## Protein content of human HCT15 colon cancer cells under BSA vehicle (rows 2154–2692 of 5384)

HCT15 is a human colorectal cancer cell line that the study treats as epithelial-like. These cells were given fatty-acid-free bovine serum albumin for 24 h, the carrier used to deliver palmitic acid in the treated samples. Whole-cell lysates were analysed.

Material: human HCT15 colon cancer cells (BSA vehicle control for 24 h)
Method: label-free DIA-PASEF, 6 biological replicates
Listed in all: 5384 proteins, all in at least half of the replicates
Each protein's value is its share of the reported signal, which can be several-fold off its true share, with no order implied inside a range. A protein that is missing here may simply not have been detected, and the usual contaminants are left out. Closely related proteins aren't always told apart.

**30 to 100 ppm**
AACS Acetoacetyl-CoA synthetase
AARSD1 Alanyl-tRNA editing protein Aarsd1
ABHD6 Monoacylglycerol lipase ABHD6
ABI1 Abl interactor 1
ABI2 Abl interactor 2
ACACA Acetyl-CoA carboxylase 1
ACADSB Short/branched chain specific acyl-CoA dehydrogenase, mitochondrial
ACBD5 Acyl-CoA-binding domain-containing protein 5
ACSL1 Long-chain-fatty-acid--CoA ligase 1
ADAM9 Disintegrin and metalloproteinase domain-containing protein 9
ADD3 Gamma-adducin
ADPRS ADP-ribosylhydrolase ARH3
AGK Acylglycerol kinase, mitochondrial
AKAP17A A-kinase anchor protein 17A
ALDH2 Aldehyde dehydrogenase, mitochondrial
ANAPC7 Anaphase-promoting complex subunit 7
ANKMY2 Ankyrin repeat and MYND domain-containing protein 2
ANKRD17 Ankyrin repeat domain-containing protein 17
APIP Methylthioribulose-1-phosphate dehydratase
APP Amyloid-beta precursor protein
APPL1 DCC-interacting protein 13-alpha
AQR RNA helicase aquarius
ARFIP2 Arfaptin-2
ARGLU1 Arginine and glutamate-rich protein 1
ARHGAP18 Rho GTPase-activating protein 18
ARK2N Protein ARK2N
ARL6IP4 ADP-ribosylation factor-like protein 6-interacting protein 4
ARMC1 Armadillo repeat-containing protein 1
ARMC6 Armadillo repeat-containing protein 6
ARMC8 Armadillo repeat-containing protein 8
ARMCX3 Armadillo repeat-containing X-linked protein 3
ASF1B Histone chaperone ASF1B
ASPSCR1 Tether containing UBX domain for GLUT4
ATAD1 Outer mitochondrial transmembrane helix translocase
ATG3 Ubiquitin-like-conjugating enzyme ATG3
ATL2 Atlastin-2
ATP13A1 Endoplasmic reticulum transmembrane helix translocase
ATP2B1 Plasma membrane calcium-transporting ATPase 1
ATP2C1 Calcium-transporting ATPase type 2C member 1
ATP6AP1 V-type proton ATPase subunit S1
ATP6V1D V-type proton ATPase subunit D
ATP6V1G1 V-type proton ATPase subunit G 1
ATXN2 Ataxin-2
AURKB Aurora kinase B
BCAM Basal cell adhesion molecule
BCAR1 Breast cancer anti-estrogen resistance protein 1
BCL7C B-cell CLL/lymphoma 7 protein family member C
BIN1 Myc box-dependent-interacting protein 1
BLVRB Flavin reductase (NADPH)
BOP1 Ribosome biogenesis protein BOP1
BPNT2 Golgi-resident adenosine 3',5'-bisphosphate 3'-phosphatase
BRCC3 Lys-63-specific deubiquitinase BRCC36
BROX BRO1 domain-containing protein BROX
BTF3L4 Transcription factor BTF3 homolog 4
BUD13 BUD13 homolog
CAPZA2 F-actin-capping protein subunit alpha-2
CASP8 Caspase-8
CBX5 Chromobox protein homolog 5
CCDC43 Coiled-coil domain-containing protein 43
CCDC86 Coiled-coil domain-containing protein 86
CCNB1 G2/mitotic-specific cyclin-B1
CCND1 G1/S-specific cyclin-D1
CDC123 Translation initiation factor eIF2 assembly protein
CDC16 Cell division cycle protein 16 homolog
CDC27 Cell division cycle protein 27 homolog
CDC42 Cell division control protein 42 homolog
CDC42BPB Serine/threonine-protein kinase MRCK beta
CDK11B Cyclin-dependent kinase 11B
CDK2 Cyclin-dependent kinase 2
CEP170 Centrosomal protein of 170 kDa
CEP43 Centrosomal protein 43
CFDP1 Craniofacial development protein 1
CHAF1B Chromatin assembly factor 1 subunit B
CHLSN Protein cholesin
CHMP1A Charged multivesicular body protein 1a
CHMP2B Charged multivesicular body protein 2b
CHMP4A Charged multivesicular body protein 4a
CHMP5 Charged multivesicular body protein 5
CHMP7 Charged multivesicular body protein 7
CHP1 Calcineurin B homologous protein 1
CHTOP Chromatin target of PRMT1 protein
CIAO2A Cytosolic iron-sulfur assembly component 2A
CLASP2 CLIP-associating protein 2
CLCC1 Chloride channel CLIC-like protein 1
CLTB Clathrin light chain B
COA3 Cytochrome c oxidase assembly factor 3 homolog, mitochondrial
COX20 Cytochrome c oxidase assembly protein COX20, mitochondrial
COX5B Cytochrome c oxidase subunit 5B, mitochondrial
CPT2 Carnitine O-palmitoyltransferase 2, mitochondrial
CPVL Probable serine carboxypeptidase CPVL
CREB1 Cyclic AMP-responsive element-binding protein 1
CSTB Cystatin-B
CSTF2 Cleavage stimulation factor subunit 2
CSTF2T Cleavage stimulation factor subunit 2 tau variant
CTBP1 C-terminal-binding protein 1
CTDNEP1 CTD nuclear envelope phosphatase 1
CTDP1 RNA polymerase II subunit A C-terminal domain phosphatase
CTDSPL CTD small phosphatase-like protein
CTH Cystathionine gamma-lyase
CTSZ Cathepsin Z
CTU2 Cytoplasmic tRNA 2-thiolation protein 2
CUL1 Cullin-1
CYB5R1 NADH-cytochrome b5 reductase 1
CYBA Cytochrome b-245 light chain
DBR1 Lariat debranching enzyme
DCAKD Dephospho-CoA kinase domain-containing protein
DCP1A mRNA-decapping enzyme 1A
DCPS m7GpppX diphosphatase
DCTN3 Dynactin subunit 3
DCXR L-xylulose reductase
DDI2 Protein DDI1 homolog 2
DDT D-dopachrome decarboxylase
DDX39A ATP-dependent RNA helicase DDX39A
DDX41 Probable ATP-dependent RNA helicase DDX41
DDX52 Probable ATP-dependent RNA helicase DDX52
DERA Deoxyribose-phosphate aldolase
DHX29 ATP-dependent RNA helicase DHX29
DHX36 ATP-dependent DNA/RNA helicase DHX36
DIP2B Disco-interacting protein 2 homolog B
DIS3L2 DIS3-like exonuclease 2
DNAJC10 DnaJ homolog subfamily C member 10
DNPH1 5-hydroxymethyl-dUMP N-hydrolase
DOCK1 Dedicator of cytokinesis protein 1
DOCK7 Dedicator of cytokinesis protein 7
DPF2 Zinc finger protein ubi-d4
DUSP3 Dual specificity protein phosphatase 3
EARS2 Nondiscriminating glutamyl-tRNA synthetase EARS2, mitochondrial
ECD Protein ecdysoneless homolog
ECT2 Protein ECT2
EDEM3 ER degradation-enhancing alpha-mannosidase-like protein 3
EEA1 Early endosome antigen 1
EIF1B/EIF1 Eukaryotic translation initiation factor 1b
EIF2B2 Translation initiation factor eIF2B subunit beta
EIF2B4 Translation initiation factor eIF2B subunit delta
EIF4G3 Eukaryotic translation initiation factor 4 gamma 3
ELP1 Elongator complex protein 1
ELP3 Elongator complex protein 3
ENAH Protein enabled homolog
ERAL1 GTPase Era, mitochondrial
ERH Enhancer of rudimentary homolog
ESRP1 Epithelial splicing regulatory protein 1
ESRP2 Epithelial splicing regulatory protein 2
EXOSC4 Exosome complex component RRP41
EXOSC8 Exosome complex component RRP43
FAM50A Protein FAM50A
FASTKD5 FAST kinase domain-containing protein 5, mitochondrial
FBXL18 F-box/LRR-repeat protein 18
FLOT1 Flotillin-1
FMR1 Fragile X messenger ribonucleoprotein 1
FOXK1 Forkhead box protein K1
FTH1 Ferritin heavy chain
FUCA1 Tissue alpha-L-fucosidase
FUCA2 Plasma alpha-L-fucosidase
GAA Lysosomal alpha-glucosidase
GABPA GA-binding protein alpha chain
GALE UDP-glucose 4-epimerase
GATB Glutamyl-tRNA(Gln) amidotransferase subunit B, mitochondrial
GCA Grancalcin
GDA Guanine deaminase
GEMIN4 Gem-associated protein 4
GFM2 Ribosome-releasing factor 2, mitochondrial
GGA2 ADP-ribosylation factor-binding protein GGA2
GHITM Growth hormone-inducible transmembrane protein
GINS3 DNA replication complex GINS protein PSF3
GLE1 mRNA export factor GLE1
GLG1 Golgi apparatus protein 1
GNA13 Guanine nucleotide-binding protein subunit alpha-13
GNL3L Guanine nucleotide-binding protein-like 3-like protein
GNPNAT1 Glucosamine 6-phosphate N-acetyltransferase
GOLGA3 Golgin subfamily A member 3
GPC1 Glypican-1
GPSM2 G-protein-signaling modulator 2
GRB2 Growth factor receptor-bound protein 2
GRK6 G protein-coupled receptor kinase 6
GSDMD Gasdermin-D
GSK3B Glycogen synthase kinase-3 beta
GTF2F1 General transcription factor IIF subunit 1
GTF2H4 General transcription factor IIH subunit 4
GTF3C2 General transcription factor 3C polypeptide 2
GTF3C5 General transcription factor 3C polypeptide 5
GYG1 Glycogenin-1
H1-0 Histone H1.0
HAUS8 HAUS augmin-like complex subunit 8
HDDC2 5'-deoxynucleotidase HDDC2
HDHD3 Haloacid dehalogenase-like hydrolase domain-containing protein 3
HEATR3 HEAT repeat-containing protein 3
HEBP1 Heme-binding protein 1
HGH1 Protein HGH1 homolog
HIRIP3 HIRA-interacting protein 3
HLTF Helicase-like transcription factor
HMCES Abasic site processing protein HMCES
HNRNPLL Heterogeneous nuclear ribonucleoprotein L-like
HPF1 Histone PARylation factor 1
HRAS GTPase HRas
HSPA13 Heat shock 70 kDa protein 13
ICMT Protein-S-isoprenylcysteine O-methyltransferase
IMP3 U3 small nucleolar ribonucleoprotein protein IMP3
IMPA1 Inositol monophosphatase 1
IMPDH1 Inosine-5'-monophosphate dehydrogenase 1
INTS13 Integrator complex subunit 13
IPO8 Importin-8
IRGQ Immunity-related GTPase family Q protein
ISG15 Ubiquitin-like protein ISG15
IST1 IST1 homolog
ITGA6 Integrin alpha-6
ITGAV Integrin alpha-V
ITGB4 Integrin beta-4
IWS1 Protein IWS1 homolog
JMJD6 Bifunctional arginine demethylase and lysyl-hydroxylase JMJD6
JPT2 Jupiter microtubule associated homolog 2
KDM1A Lysine-specific histone demethylase 1A
KIF23 Kinesin-like protein KIF23
KLC2 Kinesin light chain 2
KPNA4 Importin subunit alpha-3
KRR1 KRR1 small subunit processome component homolog
LANCL1 Glutathione S-transferase LANCL1
LARS2 Leucine--tRNA ligase, mitochondrial
LCLAT1 Lysocardiolipin acyltransferase 1
LEO1 RNA polymerase-associated protein LEO1
LIPA Lysosomal acid lipase/cholesteryl ester hydrolase
LLGL2 LLGL scribble cell polarity complex component 2
LNPEP Leucyl-cystinyl aminopeptidase
LONP2 Lon protease homolog 2, peroxisomal
LRPAP1 Alpha-2-macroglobulin receptor-associated protein
LSM1 U6 snRNA-associated Sm-like protein LSm1
LUZP1 Leucine zipper protein 1
LYPLA2 Acyl-protein thioesterase 2
LYPLAL1 Lysophospholipase-like protein 1
M6PR Cation-dependent mannose-6-phosphate receptor
MACF1 Microtubule-actin cross-linking factor 1, isoforms 1/2/3/4/5
MAGED2 Melanoma-associated antigen D2
MAP1LC3B2/MAP1LC3B Microtubule-associated protein 1 light chain 3 beta 2
MAP7 Ensconsin
MAPK14 Mitogen-activated protein kinase 14
MARK2 Serine/threonine-protein kinase MARK2
MARS2 Methionine--tRNA ligase, mitochondrial
MCMBP Mini-chromosome maintenance complex-binding protein
METAP1 Methionine aminopeptidase 1
METTL16 RNA N(6)-adenosine-methyltransferase METTL16
MIA3 Transport and Golgi organization protein 1 homolog
MICOS13 MICOS complex subunit MIC13
MIX23 Protein MIX23
MLH1 DNA mismatch repair protein Mlh1
MLST8 Target of rapamycin complex subunit LST8
MMAB Corrinoid adenosyltransferase MMAB
MMS19 MMS19 nucleotide excision repair protein homolog
MRM3 rRNA methyltransferase 3, mitochondrial
MRPL11 Large ribosomal subunit protein uL11m
MRPL18 Large ribosomal subunit protein uL18m
MRPL20 Large ribosomal subunit protein bL20m
MRPL24 Large ribosomal subunit protein uL24m
MRPL28 Large ribosomal subunit protein bL28m
MRPL3 Large ribosomal subunit protein uL3m
MRPL37 Large ribosomal subunit protein mL37
MRPL38 Large ribosomal subunit protein mL38
MRPL44 Large ribosomal subunit protein mL44
MRPL45 Large ribosomal subunit protein mL45
MRPL58 Large ribosomal subunit protein mL62
MRPL9 Large ribosomal subunit protein bL9m
MRPS18B Small ribosomal subunit protein mS40
MRPS26 Small ribosomal subunit protein mS26
MRPS33 Small ribosomal subunit protein mS33
MRPS35 Small ribosomal subunit protein mS35
MRRF Ribosome-recycling factor, mitochondrial
MSH2 DNA mismatch repair protein Msh2
MSMO1 Methylsterol monooxygenase 1
MT-CYB Cytochrome b
MTPAP Poly(A) RNA polymerase, mitochondrial
MVP Major vault protein
MYH14 Myosin-14
MYO9B Unconventional myosin-IXb
MYOF Myoferlin
NAA16 N-alpha-acetyltransferase 16, NatA auxiliary subunit
NACC1 Nucleus accumbens-associated protein 1
NAXE NAD(P)H-hydrate epimerase
NCAPH2 Condensin-2 complex subunit H2
NCEH1 Neutral cholesterol ester hydrolase 1
NCSTN Nicastrin
NDC1 Nucleoporin NDC1
NDUFA11 NADH dehydrogenase [ubiquinone] 1 alpha subcomplex subunit 11
NDUFA8 NADH dehydrogenase [ubiquinone] 1 alpha subcomplex subunit 8
NDUFAF3 NADH dehydrogenase [ubiquinone] 1 alpha subcomplex assembly factor 3
NDUFB1 NADH dehydrogenase [ubiquinone] 1 beta subcomplex subunit 1
NDUFB3 NADH dehydrogenase [ubiquinone] 1 beta subcomplex subunit 3
NDUFC2 NADH dehydrogenase [ubiquinone] 1 subunit C2
NDUFS8 NADH dehydrogenase [ubiquinone] iron-sulfur protein 8, mitochondrial
NDUFV3 NADH dehydrogenase [ubiquinone] flavoprotein 3, mitochondrial
NEDD4L E3 ubiquitin-protein ligase NEDD4-like
NEK9 Serine/threonine-protein kinase Nek9
NELFB Negative elongation factor B
NELFCD Negative elongation factor C/D
NEMF Ribosome quality control complex subunit NEMF
NFATC2IP NFATC2-interacting protein
NFKB1 Nuclear factor NF-kappa-B p105 subunit
NFRKB Nuclear factor related to kappa-B-binding protein
NIT2 Omega-amidase NIT2
NKRF NF-kappa-B-repressing factor
NOC4L Nucleolar complex protein 4 homolog
NOP53 Ribosome biogenesis protein NOP53
NPLOC4 Nuclear protein localization protein 4 homolog
NQO2 Ribosyldihydronicotinamide dehydrogenase [quinone]
NRBP1 Nuclear receptor-binding protein
NSFL1C NSFL1 cofactor p47
NT5C3A Cytosolic 5'-nucleotidase 3A
NUDCD3 NudC domain-containing protein 3
NUP188 Nucleoporin NUP188
NUP37 Nucleoporin Nup37
NUP43 Nucleoporin Nup43
NUP54 Nucleoporin p54
NUP85 Nuclear pore complex protein Nup85
NUP98 Nuclear pore complex protein Nup98-Nup96
NXF1 Nuclear RNA export factor 1
NXN Nucleoredoxin
OAS3 2'-5'-oligoadenylate synthase 3
OGFR Opioid growth factor receptor
ORMDL2 ORM1-like protein 2
OSBPL11 Oxysterol-binding protein-related protein 11
OSBPL8 Oxysterol-binding protein-related protein 8
P4HA2 Prolyl 4-hydroxylase subunit alpha-2
PAF1 RNA polymerase II-associated factor 1 homolog
PAPOLA Poly(A) polymerase alpha
PARD3 Partitioning defective 3 homolog
PARP14 Protein mono-ADP-ribosyltransferase PARP14
PCID2 PCI domain-containing protein 2
PCK2 Phosphoenolpyruvate carboxykinase [GTP], mitochondrial
PCLAF PCNA-associated factor
PCM1 Pericentriolar material 1 protein
PDCD11 Protein RRP5 homolog
PDCL Phosducin-like protein
PDIA5 Protein disulfide-isomerase A5
PDLIM7 PDZ and LIM domain protein 7
PDS5B Sister chromatid cohesion protein PDS5 homolog B
PELO Protein pelota homolog
PFDN4 Prefoldin subunit 4
PHF2 Lysine-specific demethylase PHF2
PICALM Phosphatidylinositol-binding clathrin assembly protein
PIGK GPI-anchor transamidase
PIP4K2C Phosphatidylinositol 5-phosphate 4-kinase type-2 gamma
PITRM1 Presequence protease, mitochondrial
PLAA Phospholipase A-2-activating protein
PLK1 Serine/threonine-protein kinase PLK1
PLOD1 Procollagen-lysine,2-oxoglutarate 5-dioxygenase 1
POFUT1 GDP-fucose protein O-fucosyltransferase 1
POGLUT1 Protein O-glucosyltransferase 1
POLD2 DNA polymerase delta subunit 2
POLR1A DNA-directed RNA polymerase I subunit RPA1
POLR2H DNA-directed RNA polymerases I, II, and III subunit RPABC3
POLR2L DNA-directed RNA polymerases I, II, and III subunit RPABC5
PPIC Peptidyl-prolyl cis-trans isomerase C
PPM1A Protein phosphatase 1A
PPM1B Protein phosphatase 1B
PPP1CC Serine/threonine-protein phosphatase PP1-gamma catalytic subunit
PPP1R10 Serine/threonine-protein phosphatase 1 regulatory subunit 10
PPP1R8 Nuclear inhibitor of protein phosphatase 1
PPP3CA Protein phosphatase 3 catalytic subunit alpha
PPP4R1 Serine/threonine-protein phosphatase 4 regulatory subunit 1
PPP6R1 Serine/threonine-protein phosphatase 6 regulatory subunit 1
PPP6R3 Serine/threonine-protein phosphatase 6 regulatory subunit 3
PRCP Lysosomal Pro-X carboxypeptidase
PRIM1 DNA primase small subunit
PRKAR2A cAMP-dependent protein kinase type II-alpha regulatory subunit
PRKCI Protein kinase C iota type
PROSER2 Proline and serine-rich protein 2
PRPS1 Ribose-phosphate pyrophosphokinase 1
PRRC1 Protein PRRC1
PRTFDC1 Phosphoribosyltransferase domain-containing protein 1
PSMB8 Proteasome subunit beta type-8
PSMD9 26S proteasome non-ATPase regulatory subunit 9
PSMG3 Proteasome assembly chaperone 3
PTBP3 Polypyrimidine tract-binding protein 3
PTPN2 Tyrosine-protein phosphatase non-receptor type 2
PTPN23 Tyrosine-protein phosphatase non-receptor type 23
PURA Transcriptional activator protein Pur-alpha
PYCR3 Pyrroline-5-carboxylate reductase 3
PYGB Glycogen phosphorylase, brain form
QRICH1 Transcriptional regulator QRICH1
QSOX2 Sulfhydryl oxidase 2
R3HDM1 R3H domain-containing protein 1
RAB3GAP2 Rab3 GTPase-activating protein non-catalytic subunit
RAB4A Ras-related protein Rab-4A
RABGGTA Geranylgeranyl transferase type-2 subunit alpha
RABL3 Rab-like protein 3
RAD51C DNA repair protein RAD51 homolog 3
RANBP3 Ran-binding protein 3
RAVER1 Ribonucleoprotein PTB-binding 1
RBM22 Pre-mRNA-splicing factor RBM22
RBM42 RNA-binding protein 42
RCL1 RNA 3'-terminal phosphate cyclase-like protein
RCOR1 REST corepressor 1
RDH11 Retinol dehydrogenase 11
RFT1 Man(5)GlcNAc(2)-PP-dolichol translocation protein RFT1
RHEB GTP-binding protein Rheb
RIOK1 Serine/threonine-protein kinase RIO1
RIOX2 Ribosomal oxygenase 2
RNASEH2A Ribonuclease H2 subunit A
RNF14 E3 ubiquitin-protein ligase RNF14
RNF181 E3 ubiquitin-protein ligase RNF181
RNF20 E3 ubiquitin-protein ligase BRE1A
RNMT mRNA cap guanine-N(7) methyltransferase
RP2 Protein XRP2
RPF2 Ribosome production factor 2 homolog
RRAGB Ras-related GTP-binding protein B
RRAS2 Ras-related protein R-Ras2
RRS1 Ribosome biogenesis regulatory protein homolog
RWDD1 RWD domain-containing protein 1
SAMHD1 Deoxynucleoside triphosphate triphosphohydrolase SAMHD1
SART1 U4/U6.U5 tri-snRNP-associated protein 1
SCAF8 SR-related and CTD-associated factor 8
SCAMP1 Secretory carrier-associated membrane protein 1
SCFD1 Sec1 family domain-containing protein 1
SCO1 Protein SCO1 homolog, mitochondrial
SDAD1 Protein SDA1 homolog
SDCBP Syntenin-1
SDF4 45 kDa calcium-binding protein
SDR39U1 Epimerase family protein SDR39U1
SEC24A Protein transport protein Sec24A
SEC24D Protein transport protein Sec24D
SELENOF Selenoprotein F
SEPHS1 Selenide, water dikinase 1
SEPTIN10 Septin-10
SETD3 Actin-histidine N-methyltransferase
SF3B4 Splicing factor 3B subunit 4
SFXN4 Sideroflexin-4
SGPL1 Sphingosine-1-phosphate lyase 1
SHCBP1 SHC SH2 domain-binding protein 1
SIN3A Paired amphipathic helix protein Sin3a
SLC25A12 Electrogenic aspartate/glutamate antiporter SLC25A12, mitochondrial
SLC27A4 Long-chain fatty acid transport protein 4
SLC38A1 Sodium-coupled neutral amino acid symporter 1
SLC4A1AP Kanadaptin
SMAD2 Mothers against decapentaplegic homolog 2
SMARCD2 SWI/SNF-related matrix-associated actin-dependent regulator of chromatin subfamily D member 2
SMARCE1 SWI/SNF-related matrix-associated actin-dependent regulator of chromatin subfamily E member 1
SMN1 Survival motor neuron protein
SMYD5 Protein-lysine N-trimethyltransferase SMYD5
SNX6 Sorting nexin-6
SORL1 Sortilin-related receptor
SPAG7 Sperm-associated antigen 7
SPRYD4 SPRY domain-containing protein 4
SPTLC2 Serine palmitoyltransferase 2
SSU72 RNA polymerase II subunit A C-terminal domain phosphatase SSU72
ST14 Suppressor of tumorigenicity 14 protein
STAG1 Cohesin subunit SA-1
STX12 Syntaxin-12
STX3 Syntaxin-3
STX7 Syntaxin-7
SUPV3L1 ATP-dependent RNA helicase SUPV3L1, mitochondrial
TACC1 Transforming acidic coiled-coil-containing protein 1
TACC3 Transforming acidic coiled-coil-containing protein 3
TAF2 Transcription initiation factor TFIID subunit 2
TAP1 Antigen peptide transporter 1
TAX1BP3 Tax1-binding protein 3
TBC1D9B TBC1 domain family member 9B
TBL1XR1 F-box-like/WD repeat-containing protein TBL1XR1
TBPL1 TATA box-binding protein-like 1
TCAF1 TRPM8 channel-associated factor 1
TEAD1 Transcriptional enhancer factor TEF-1
TELO2 Telomere length regulation protein TEL2 homolog
TEX10 Testis-expressed protein 10
TFAM Transcription factor A, mitochondrial
TFIP11 Tuftelin-interacting protein 11
TGFB1 Transforming growth factor beta-1 proprotein
THEM6 Protein THEM6
THNSL1 Threonine synthase-like 1
THOC1 THO complex subunit 1
THUMPD3 tRNA (guanine(6)-N(2))-methyltransferase THUMP3
TIA1 Cytotoxic granule associated RNA binding protein TIA1
TIMM13 Mitochondrial import inner membrane translocase subunit Tim13
TIMM21 Mitochondrial import inner membrane translocase subunit Tim21
TIPRL TIP41-like protein
TK1 Thymidine kinase, cytosolic
TMA16 Translation machinery-associated protein 16
TMBIM6 Bax inhibitor 1
TMED8 Protein TMED8
TMEM106B Transmembrane protein 106B
TMEM128 Transmembrane protein 128
TMEM165 Putative divalent cation/proton antiporter TMEM165
TMEM230 Transmembrane protein 230
TMT1B Thiol S-methyltransferase TMT1B
TNKS1BP1 182 kDa tankyrase-1-binding protein
TNS4 Tensin-4
TOE1 Target of EGR1 protein 1
TOP2B DNA topoisomerase 2-beta
TOR1A Torsin-1A
TPD52L1 Tumor protein D53
TPX2 Targeting protein for Xklp2
TRAM1 Translocating chain-associated membrane protein 1
TRAPPC1 Trafficking protein particle complex subunit 1
TRAPPC5 Trafficking protein particle complex subunit 5
TRIM24 Transcription intermediary factor 1-alpha
TRIP11 Thyroid receptor-interacting protein 11
TRMT1 tRNA (guanine(26)-N(2))-dimethyltransferase
TRMT112 Multifunctional methyltransferase subunit TRM112-like protein
TRMT61A tRNA (adenine(58)-N(1))-methyltransferase catalytic subunit TRMT61A
TRRAP Transformation/transcription domain-associated protein
TSPO Translocator protein
TTC27 Tetratricopeptide repeat protein 27
TTC4 Tetratricopeptide repeat protein 4
TUBGCP3 Gamma-tubulin complex component 3
TWF2 Twinfilin-2
TXNL4A Thioredoxin-like protein 4A
UBAC2 Ubiquitin-associated domain-containing protein 2
UBAP2 Ubiquitin-associated protein 2
UBE2T Ubiquitin-conjugating enzyme E2 T
UBE3A Ubiquitin-protein ligase E3A
UBE4B Ubiquitin conjugation factor E4 B
UBL4A Ubiquitin-like protein 4A
UBXN7 UBX domain-containing protein 7
UHRF1 E3 ubiquitin-protein ligase UHRF1
UNG Uracil-DNA glycosylase
UPF2 Regulator of nonsense transcripts 2
UPF3B Regulator of nonsense transcripts 3B
URB1 Nucleolar pre-ribosomal-associated protein 1
USP38 Ubiquitin carboxyl-terminal hydrolase 38
USP48 Ubiquitin carboxyl-terminal hydrolase 48
USP8 Ubiquitin carboxyl-terminal hydrolase 8
UTP14A U3 small nucleolar RNA-associated protein 14 homolog A
UTP18 U3 small nucleolar RNA-associated protein 18 homolog
VIL1 Villin-1
VIRMA Protein virilizer homolog
VPS4A Vacuolar protein sorting-associated protein 4A
VPS52 Vacuolar protein sorting-associated protein 52 homolog
WASH3P/WASH2P Putative WAS protein family homolog 3
WASL Actin nucleation-promoting factor WASL
WDR12 Ribosome biogenesis protein WDR12
WDR3 WD repeat-containing protein 3
WNK1 Serine/threonine-protein kinase WNK1
WRNIP1 ATPase WRNIP1
WTAP Pre-mRNA-splicing regulator WTAP
XPC DNA repair protein complementing XP-C cells
XPO6 Exportin-6
XRCC1 DNA repair protein XRCC1
YARS2 Tyrosine--tRNA ligase, mitochondrial
YIPF4 Protein YIPF4
ZNF346 Zinc finger protein 346
ZNF598 E3 ubiquitin-protein ligase ZNF598
ZPR1 Zinc finger protein ZPR1
ZRANB2 Zinc finger Ran-binding domain-containing protein 2
ZW10 Centromere/kinetochore protein zw10 homolog